== PIP4K2B, Phosphatidylinositol-5-phosphate 4-kinase type 2 beta in Sus scrofa [A0A286ZQ65] ==

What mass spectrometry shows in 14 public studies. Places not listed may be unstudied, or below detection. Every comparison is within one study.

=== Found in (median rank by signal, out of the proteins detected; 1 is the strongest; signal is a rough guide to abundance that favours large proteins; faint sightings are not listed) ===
- cerebral cortex | no. 1300 of 4600 (1 study)
- caudate nucleus | no. 1600 of 5100 (1 study)
- lung | no. 1700 of 4600 (1 study)
- pituitary gland | no. 2100 of 6400 (1 study)
- airway leukocytes | no. 1500 of 2400 (1 study)
- right atrium | no. 2300 of 5200 (1 study)
- longissimus dorsi muscle | no. 2300 of 5100 (1 study)
- left ventricle | no. 2400 of 5000 (1 study)
- skeletal muscle | no. 1900 of 3000 (1 study)
- right ventricle | no. 2500 of 5000 (1 study)
- left atrium | no. 2600 of 5200 (1 study)
- granulosa cells | no. 2400 of 4300 (1 study)
- proximal colon | no. 2200 of 3500 (1 study)
- endometrium | no. 2700 of 5100 (1 study)
- liver | no. 2900 of 5600 (1 study)
- pancreatic ductal organoids | no. 3900 of 8300 (1 study)
- pancreas | no. 4300 of 6500 (2 studies, 3900 to 4800)

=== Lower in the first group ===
- Duchenne muscular dystrophy model (DMD exon 52 deletion) vs wild type — skeletal muscle (tibialis cranialis) of 3.5-month-old pigs — 1.6-fold (n=3)